# Rhizobium favelukesii LPU83_0562 (Putative osmoprotectant uptake system substrate-binding protein osmF)

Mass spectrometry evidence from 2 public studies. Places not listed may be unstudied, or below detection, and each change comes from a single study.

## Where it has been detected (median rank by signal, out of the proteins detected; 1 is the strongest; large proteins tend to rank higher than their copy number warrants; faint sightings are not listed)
cultured cells; #550 of 3300 (1 study)

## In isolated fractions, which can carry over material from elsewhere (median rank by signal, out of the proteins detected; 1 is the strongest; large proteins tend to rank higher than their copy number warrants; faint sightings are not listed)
cultured cells, cytosol; #110 of 1800 (1 study)
cultured cells, culture medium; #88 of 1000 (1 study)